Bos taurus SCRN3 – Secernin-3 [Q17QS0]

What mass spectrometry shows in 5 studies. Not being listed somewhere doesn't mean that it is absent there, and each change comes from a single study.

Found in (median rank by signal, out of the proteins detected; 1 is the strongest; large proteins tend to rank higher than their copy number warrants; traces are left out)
- kidney: #1500 of 5200 (1 study)
- arcuate nucleus: #1400 of 4300 (1 study)
- submandibular gland: #1400 of 3100 (1 study)
- anterior pituitary: #2200 of 3800 (1 study)
- testis: #2900 of 4400 (1 study)